Os07g0628700 protein (Os07g0628700), Oryza sativa [Q0D4F7]

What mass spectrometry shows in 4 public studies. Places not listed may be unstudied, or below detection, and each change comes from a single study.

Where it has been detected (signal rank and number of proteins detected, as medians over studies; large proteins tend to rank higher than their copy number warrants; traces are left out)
- leaf  #3400 of 6800 (2 studies, 1900 to 4900)

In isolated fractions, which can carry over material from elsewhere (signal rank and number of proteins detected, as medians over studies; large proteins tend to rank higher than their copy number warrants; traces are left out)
- leaf, plasma membrane  #280 of 2000 (1 study)
- shoot, extracellular vesicles  #600 of 3900 (1 study)